# SLC2A1, Solute carrier family 2, facilitated glucose transporter member 1, Sus scrofa

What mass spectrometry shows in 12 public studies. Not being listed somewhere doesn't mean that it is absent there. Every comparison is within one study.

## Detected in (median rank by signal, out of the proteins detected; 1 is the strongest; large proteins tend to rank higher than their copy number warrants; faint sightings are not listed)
* retina  no. 84 of 610 (3 studies, 74 to 100)
* pancreatic ductal organoids  no. 470 of 8300 (1 study)
* IPEC-J2 cells  no. 690 of 2000 (1 study)
* IPEC-J2 cells (Sus scrofa with Salmonella enterica)  no. 790 of 2100 (1 study)
* caudate nucleus  no. 1200 of 5100 (1 study)
* cerebral cortex  no. 1400 of 4600 (1 study)
* anterior pituitary cells  no. 2000 of 6400 (1 study)
* WSL cells  no. 1900 of 3600 (1 study)
* muscle satellite cells  no. 1800 of 2700 (1 study)
* lung  no. 3100 of 6100 (1 study)
* pituitary gland  no. 3500 of 6400 (1 study)
* pancreas  no. 4200 of 6900 (1 study)